## Smpdl3b, Acid sphingomyelinase-like phosphodiesterase 3b in Mus musculus

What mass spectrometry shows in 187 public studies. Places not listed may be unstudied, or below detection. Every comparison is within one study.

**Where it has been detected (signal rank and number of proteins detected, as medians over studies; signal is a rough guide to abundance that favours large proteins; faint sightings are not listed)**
* feces (Mus musculus with microbial community)	#70 of 170 (1 study)
* feces (microbial community with Mus musculus)	#150 of 750 (1 study)
* cecal contents (microbial community with Mus musculus)	#420 of 1800 (1 study)
* N9 microglia	#820 of 6300 (1 study)
* feces	#250 of 560 (2 studies, 85 to 420)
* spinal cord macrophages	#970 of 8400 (1 study)
* LM3 cells	#820 of 5800 (1 study)
* IMG microglial cells	#1200 of 7700 (2 studies, 950 to 1400)
* Neuro-2a cells	#1100 of 6900 (3 studies, 1100 to 1800)
* immortalized bone marrow-derived macrophages	#1100 of 5100 (3 studies, 400 to 1300)
* J774A.1 cells	#1200 of 5900 (1 study)
* MEF cells	#1100 of 5100 (1 study)
* ovary	#1400 of 6900 (2 studies, 1000 to 1700)
* hepatoma cells	#1600 of 8600 (1 study)
* bone marrow-derived dendritic cells (Mus musculus with Murine coronavirus)	#890 of 2600 (1 study)
* dorsal root ganglion macrophages	#760 of 1900 (1 study)
* BMA3.1A7 cells	#1400 of 5500 (1 study)
* saliva	#1000 of 2700 (1 study)
* podocytes	#1700 of 7400 (1 study)
* cardiomyocytes	#610 of 910 (1 study)
* BV-2 cells	#1700 of 6200 (3 studies, 1300 to 2900)
* RAW264.7 cells	#1500 of 5100 (4 studies, 1200 to 2600)
* jejunum	#2000 of 7600 (2 studies, 1100 to 2800)
* bone marrow-derived dendritic cells	#1200 of 2900 (2 studies, 1200 to 1300)
* peritoneal macrophages	#2000 of 6800 (1 study)
* cortex	#2000 of 6700 (1 study)
* thoracic aorta	#2100 of 7900 (1 study)
* immortalized macrophages	#1400 of 3400 (2 studies, 1100 to 1800)
* superior mesenteric artery	#1300 of 2400 (1 study)
* cortical astrocytes	#2200 of 6500 (1 study)
* pancreatic cancer cells	#2300 of 7100 (1 study)
* embryonic fibroblasts	#2400 of 7300 (6 studies, 1200 to 4200)
* intestine	#2000 of 5300 (2 studies, 700 to 3400)
* NSC-34 cells	#2200 of 6300 (1 study)
* alveolar macrophages	#1800 of 4000 (1 study)
* liver-recruited macrophages	#2000 of 4600 (1 study)
* fibroblasts	#2400 of 6400 (2 studies, 1600 to 3100)
* neural stem cells	#1900 of 4000 (1 study)
* cecal submucosal edema	#1400 of 2100 (1 study)
* full-grown oocytes	#1900 of 3800 (2 studies, 1300 to 2500)
* Pfa1 cells	#2000 of 4100 (1 study)
* renal proximal tubule cells	#1400 of 2000 (1 study)
* granulosa cells	#1800 of 3200 (1 study)
* lung fibroblasts	#2700 of 7100 (1 study)
* bone marrow-derived macrophages	#2600 of 6200 (7 studies, 1400 to 3900)
* aorta	#2200 of 4400 (3 studies, 1100 to 2200)
* lung adenocarcinoma cells	#2500 of 5500 (1 study)
* oocytes	#2000 of 3600 (3 studies, 950 to 2500)
* small intestine epithelium	#2400 of 4900 (1 study)
* spermatogonia	#2900 of 7300 (1 study)
* cortical cultures (Mus musculus with Human alphaherpesvirus 1)	#2300 of 4100 (1 study)
* GT1-7 cells	#2300 of 4200 (1 study)
* small cell lung cancer cells	#2700 of 5700 (1 study)
* cortical cultures	#2400 of 4200 (1 study)
* Pfa1 embryonic fibroblasts	#1900 of 2800 (1 study)
* primary myoblasts	#2400 of 4100 (1 study)
* striatum	#2900 of 5700 (5 studies, 2400 to 4900)
* neuroblastoma tumor	#3500 of 8200 (2 studies, 2900 to 4100)
* submandibular gland	#2400 of 3900 (1 study)
* bEnd.3 cells	#2900 of 5600 (1 study)
* quadriceps muscle	#2500 of 4000 (1 study)
* sublingual gland	#2600 of 3900 (1 study)
* colon epithelial cells	#2800 of 4700 (1 study)
* embryonic stem cells	#3200 of 6100 (8 studies, middle half 2600 to 3600)
* mIMCD3 cells	#3100 of 5400 (1 study)
* cortico-hippocampal neurons	#2600 of 4000 (1 study)
* microglia	#3500 of 6800 (4 studies, 1300 to 5600)
* intestinal organoids	#3100 of 5300 (2 studies)
* epididymal white adipose tissue	#3500 of 6700 (2 studies, 2700 to 4300)
* testis	#3600 of 7200 (5 studies, 3000 to 5100)
* blastocyst	#2800 of 4200 (1 study)
* LLC cells	#3200 of 5500 (1 study)
* adipose tissue	#3500 of 6500 (1 study)
* C2C12 cells	#3400 of 6100 (2 studies, 3400 to 3500)
* visceral adipose tissue	#4200 of 8700 (1 study)
* paw skin	#3700 of 6900 (2 studies, 3600 to 3900)
* astrocytes	#3800 of 6800 (2 studies, 3100 to 4500)
* Hepa 1-6 cells	#3600 of 6100 (2 studies, 3100 to 4100)
* hypothalamus	#3700 of 6200 (2 studies, 3600 to 3800)
* diaphragm	#3700 of 6100 (1 study)
* spinal cord stem cell cultures	#3300 of 4900 (1 study)
* MutuDC cells	#3800 of 6400 (1 study)
* subcutaneous adipose tissue	#4500 of 8700 (1 study)
* kidney	#4000 of 6800 (1 study)
* preosteoclasts	#3800 of 5600 (1 study)
* cultured microglia	#4300 of 7000 (1 study)
* ML-1 cells	#4300 of 7000 (1 study)
* brain	#4800 of 8000 (4 studies, 4300 to 5600)
* prefrontal cortex	#4200 of 6200 (1 study)
* brown adipose tissue	#4500 of 7000 (2 studies, 3600 to 5500)
* hippocampal neurons	#4600 of 7300 (2 studies, 4400 to 4900)
* small intestine	#4500 of 6900 (1 study)
* stomach	#4900 of 7700 (1 study)
* cerebral cortex	#4900 of 7600 (2 studies, 4400 to 5500)
* lymph node T cells	#4800 of 7000 (1 study)
* hippocampus	#5000 of 7300 (3 studies, 1800 to 5000)
* colon	#6000 of 9400 (2 studies, 5400 to 6600)
* primary neurons	#6300 of 9200 (1 study)

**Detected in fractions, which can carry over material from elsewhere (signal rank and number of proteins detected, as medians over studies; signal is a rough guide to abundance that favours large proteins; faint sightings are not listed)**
* RAW264.7 cells, exosomes	#48 of 790 (1 study)
* COPI vesicles	#43 of 560 (1 study)
* feces, extracellular proteins (Mus musculus with microbial community)	#59 of 370 (1 study)
* HCA1 hepatocellular carcinoma cells, extracellular vesicles	#79 of 560 (1 study)
* E0771 LM2 cells, plasma membrane	#210 of 3300 (1 study)
* 4T1 cells, microvesicles	#96 of 460 (1 study)
* embryonic fibroblasts, cell surface	#120 of 570 (1 study)
* RAW264.7 cells, phagosomes	#350 of 2800 (1 study)
* K7M2 cells, extracellular vesicles	#190 of 700 (1 study)
* RAW264.7 cells, extracellular vesicles	#250 of 930 (1 study)
* T-cell blasts, exosomes	#610 of 3500 (1 study)
* MH-S cells, extracellular vesicles	#720 of 4300 (1 study)
* intestine, integral membranes	#530 of 1900 (1 study)
* brain endothelial cells, extracellular vesicles	#860 of 4900 (1 study)
* small intestinal epithelial cells, membranes	#1000 of 6400 (1 study)
* C2C12 cells, nucleus	#980 of 5800 (1 study)
* bone marrow, membranes	#1700 of 8500 (1 study)

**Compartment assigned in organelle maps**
* plasma membrane	E14TG2a cells

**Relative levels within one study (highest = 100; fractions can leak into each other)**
* BV-2 cells 100, cultured microglia 26, microglia 9
* fractions of 4T1 cells: motile vesicles 100, small extracellular vesicles 21, large extracellular vesicles 19, 2800 g pellet 16, down to blebbisomes 7

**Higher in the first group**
* cytoplasmic fraction of bone marrow cells from INR leukemic mice co-cultured with bone marrow endothelial cells | Compound 27 Elovl1 inhibitor (5 days) vs vehicle | 2.7× (n=3)
* membrane fraction of bone marrow cells from INR leukemic mice co-cultured with bone marrow endothelial cells | Compound 27 Elovl1 inhibitor (7 days) vs vehicle | 3.4× (n=3)
* primary CD4+ T cells from mice transduced with an empty vector | CD3/CD28 activation for 48 h vs non-stimulated, empty vector | 2.4× (n=4)
* mouse CD8 T cells activated and expanded in culture for 8 days | Dot1l knockout vs wild type | 1.8× (n=4)
* mouse CD8 T cells activated and expanded in culture for 8 days | SGC-0946 vs DMSO | 3× (n=4)
* CD8+ T cells from wild-type mice | CD3/CD28 stimulation for 48 h vs not stimulated, Foxk1 knockout | quantified only in KO 48 h (n=4)
* cerebrospinal fluid of 3-month-old C57BL/6J mice | pexidartinib (PLX3397) microglia depletion vs untreated control | 2.7× (n=9)
* mouse embryonic fibroblasts and early iPSC colonies during reprogramming with Yamanaka factors | CYLD-deficient vs wild-type, day 4 of reprogramming | 1.7× (n=3)
* mouse embryonic fibroblasts and early iPSC colonies during reprogramming with Yamanaka factors | day 3 vs day 0 of reprogramming, CYLD-deficient | 2× (n=3)
* mouse embryonic stem cells (E14TG2a) differentiated towards epiblast-like cells | 24 h of epiblast-like cell induction vs untreated | 2.9× (n=4)
* mouse embryonic stem cells (E14TG2a) differentiated towards epiblast-like cells | 48 h of epiblast-like cell induction vs untreated | 4.5× (n=4)
* mouse embryonic stem cells (E14TG2a) differentiated towards epiblast-like cells | 72 h of epiblast-like cell induction vs untreated | 2.9× (n=4)
* mouse CCE embryonic stem cells | Lsd1 knockout vs wild type | 2.8× (n=4)
* mouse embryonic stem cell-derived gastruloids | 48 h vs 0 h | 1.7× (n=3)
* primary hepatocytes isolated from mouse liver, cultured | Lrrc58 siRNA B vs scramble siRNA | 1.4× (n=5)
* immortalized bone-marrow-derived macrophages from mice | extracellular lipid IVa vs extracellular Kdo2-lipid A (1 ng/mL, 24 h) | 1.6× (n=3)
* immortalized mouse macrophages (wild type) | LPS (6 h) vs untreated | 1.5× (n=3)
* immortalized mouse macrophages (wild type) | LPS (24 h) vs untreated | 1.8× (n=3)
* quiescent primary lung fibroblasts from mice, grown to confluence in culture | 450 mOsm/l medium vs 350 mOsm/l control, both at 37 °C | 1.3× (n=2)
* quiescent primary lung fibroblasts from mice, grown to confluence in culture | 32 °C vs 37 °C, both in 350 mOsm/l medium | 1.6× (n=2)
* matrix vesicles isolated from extracellular matrix of MC3T3-E1 mouse osteoblast cultures | day 21 vs day 7 of osteogenic differentiation | 2.4× (n=3)
* sciatic nerve of C57BL/6J mice | 14-week-old vs 4-week-old females | 1.9× (n=3)
* small intestinal crypts of young mice | dietary restriction vs ad libitum feeding | 2.4× (n=4)

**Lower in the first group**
* adipocyte-derived extracellular vesicles from epididymal white adipose tissue of male C57BL/6J mice, isolated by ultracentrifugation | obese vs lean mice, ultracentrifugation-isolated AdEVs | 1.8× (n=4)
* blastocysts from C57BL/6J female x PWK/PhJ male mice, cultured in vitro from 8-cell embryos vs full-grown oocytes of C57BL/6J female mice | blastocyst vs full-grown oocyte | 4.9× (n=2)
* EpCAM+ colonic epithelial cells sorted from distal colon of C57BL/6 mice | C. rodentium-attached vs non-attached cells, wild-type infection at 6 dpi | 2.8× (n=3)
* immortalized mouse embryonic fibroblasts | Clpp knockout vs control, both with non-targeting siRNA | 1.5× (n=3)
* immortalized mouse embryonic fibroblasts | Clpp knockout plus Lonp1 knockdown vs control | quantified only in control (n=3)
* immortalized mouse embryonic fibroblasts | Lonp1 siRNA knockdown vs non-targeting siRNA, both in Clpp knockout cells | quantified only in CLPP KO (n=3)
* female 1.8 XX mouse embryonic stem cells | XO vs XX wild type | 2.2× (n=6)
* female 1.8 XX mouse embryonic stem cells | Klhl13 and Dusp9 heterozygous deletion vs XX wild type | 1.9× (n=6)
* mouse CCE embryonic stem cells | wild-type LSD1 rescue vs Lsd1 knockout | 3.2× (n=4)
* mouse CCE embryonic stem cells | catalytic-mutant LSD1 (A540E/K662A) rescue vs Lsd1 knockout | 2.4× (n=4)
* mouse EPP2 pancreatic cancer cells with doxycycline-induced Cas9 | Elp3 knockout vs control, both with 50 nM rapamycin | 1.6× (n=5)
* mouse EPP2 pancreatic cancer cells with doxycycline-induced Cas9 | 50 nM rapamycin (40 h) vs DMSO in Ctu1 knockout cells | 1.8× (n=5)
* mouse EPP2 pancreatic cancer cells with doxycycline-induced Cas9 | 50 nM rapamycin (40 h) vs DMSO in Elp3 knockout cells | 1.8× (n=5)
* faeces of mice | high-fat diet vs control diet | 2.3× (n=9)
* mouse embryonic stem cell-derived gastruloids | 72 h vs 0 h | 1.8× (n=3)
* mouse embryonic stem cell-derived gastruloids | 96 h vs 0 h | 2× (n=3)
* mouse embryonic stem cell-derived gastruloids | 120 h vs 0 h | 1.7× (n=3)
* immortalized bone-marrow-derived macrophages from mice | Pam3CSK4 (100 ng/mL, 6 h) vs untreated | 2× (n=3)
* immortalized bone-marrow-derived macrophages from mice | Pam3CSK4 priming then transfected Kdo2-lipid A vs untreated | 1.9× (n=3)
* immortalized bone-marrow-derived macrophages from mice | Pam3CSK4 priming then transfected lipid IVa vs untreated | 1.6× (n=3)
* extracellular vesicles from J774 mouse macrophage cultures | Coxiella burnetii infection vs uninfected | 2.5×
* CD11b-positive microglia isolated from cerebrum of mice | APP NL-G-F knock-in vs wild type, 12 months old | 2.2× (n=3)
* oocyte-like cells (mini-oocytes) induced in culture from mouse embryonic stem cells vs fully grown oocytes collected from ovaries of mice | 4F mini-oocytes (day 21) vs in vivo fully grown oocytes | quantified only in In vivo oocytes (n=3)
* oocyte-like cells (mini-oocytes) induced in culture from mouse embryonic stem cells vs fully grown oocytes collected from ovaries of mice | 8F mini-oocytes (day 21) vs in vivo fully grown oocytes | 5.3× (n=3)
* subcutaneous white adipose tissue of male C57BL/6J mice | cold (5 °C) vs thermoneutral (30 °C), 3 weeks | 1.6× (n=5)
* superior mesenteric artery of 14-week-old mice | smooth muscle-specific LRP1 knockout vs wild type | 3.1× (n=4)
* visceral white adipose tissue of adult male C57BL/6 mice | high-fat diet vs control diet | 3.9× (n=6)

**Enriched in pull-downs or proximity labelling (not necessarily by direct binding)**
* streptavidin pull-downs of biotin-tetrazine clicked proteins from mouse DC2.4 dendritic cells | 10 µM sterculic acid vs vehicle, no LPS | 13× (n=3)
* streptavidin pull-downs of biotin-tetrazine clicked proteins from mouse DC2.4 dendritic cells | 10 µM sterculic acid vs vehicle, both after 100 ng/mL LPS for 24 h | 4.7× (n=3)
* primary hippocampal neurons from wild-type neonatal mice cultured to DIV12, biotinylated by antibody-guided proximity labeling | anti-IgLON5 antibody-induced IgLON5 cluster proximity labeling vs control IgG labeling | quantified only in anti-IgLON5 (n=4)
* phagosome lumen proximity-labeling pull-downs from immortalized mouse bone marrow-derived macrophages | HRP-coated E. coli phagosome labeling vs unlabeled E. coli control | quantified only in HRP E. coli (n=3)
* streptavidin pull-downs from mouse N2a cells stably expressing myc-APEX2-CCNF | APEX2-CCNF biotinylation with biotin-phenol vs without biotin-phenol | quantified only in with biotin-phenol (n=3)
* anti-FLAG pull-downs from conditionally immortalized mouse podocytes (hsMPs) expressing 3XFLAG-tagged protein | 3XFLAG-TAZ pull-down vs 3XFLAG-Ruby pull-down | quantified only in TAZ bait (n=5)

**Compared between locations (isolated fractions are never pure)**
* Mus musculus 4T1 cells | big EVs vs small EVs | 3.4× lower (n=3)
* extracellular vesicles from mouse 4T1 breast cancer cells | MoVes vs small EVs | 5.4× higher (n=3)
* extracellular vesicles from mouse 4T1 breast cancer cells | MoVes vs large EVs | 4.7× higher (n=3)
* Mus musculus | cTECs vs mTECs | 1.4× lower (n=3)
* mouse neural stem cells | nucleus vs whole cell input | 2.5× higher (n=4)
* mouse neural stem cells | nucleus vs cytosol | 2.4× higher (n=4)
* Mus musculus T-cell blasts | exosomes vs parental cell lysate | 10× higher (n=3)
* Mus musculus T-cell blasts | TIS vs parental cell lysate | 8.6× higher (n=3)
* Mus musculus T-cell blasts | exosomes vs parental cell lysate | 53× higher (n=3)